Dmel\CG13893 – RE68566p, Drosophila melanogaster

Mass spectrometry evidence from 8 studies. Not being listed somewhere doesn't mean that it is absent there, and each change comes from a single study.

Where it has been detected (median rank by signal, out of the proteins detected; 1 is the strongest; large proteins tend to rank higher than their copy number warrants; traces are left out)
• midgut  #530 of 1400 (3 studies, 290 to 670)
• prepupa  #2000 of 6900 (1 study)
• larva  #2000 of 5100 (2 studies, 1800 to 2100)
• head  #3200 of 5800 (2 studies, 3000 to 3400)

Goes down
• whole third instar Drosophila melanogaster larvae | POLγ exonuclease-deficient mtDNA mutator vs tamas wild-type control | 1.5x (n=4)
• Drosophila S2R+ cells | Fl(2)d knockdown vs lacZ control knockdown | quantified only in lacZ control (n=4)